Mus musculus Testis-specific serine kinase substrate (Tsks)

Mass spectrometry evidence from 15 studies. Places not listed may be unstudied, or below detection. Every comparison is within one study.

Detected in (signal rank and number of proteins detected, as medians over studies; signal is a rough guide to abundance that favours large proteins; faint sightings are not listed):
  testis | rank 400 of 4000 (8 studies, middle half 330 to 500)
  round spermatids | rank 1200 of 6100 (2 studies, 1000 to 1400)
  gonadal white adipocytes | rank 2100 of 7600 (1 study)
  sperm | rank 1600 of 4200 (1 study)

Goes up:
  round spermatids vs late diplotene spermatocytes — sorted male germ cells from mouse testis — 140-fold (n=3)
  zygotene vs leptotene spermatocytes — sorted male germ cells from mouse testis — 35-fold (n=3)

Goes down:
  Mov10l1 conditional knockout vs littermate control — testes of adult mice — 28-fold (n=5)
  NHWD870 (4 mg/kg, 3 weeks) vs untreated — testis of six-week-old male C57 mice — 1.5-fold (n=3)

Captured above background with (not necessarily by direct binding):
  PP1γ antibody pull-down vs IgG control — anti-PP1γ immunoprecipitation from testis of adult C57BL/6 mice — quantified only in PP1γ IP (n=3)
  ASZ1 pull-down vs IgG control — anti-IgG and anti-ASZ1 immunoprecipitates from adult wild-type mouse testis — quantified only in ASZ1 IP (n=2)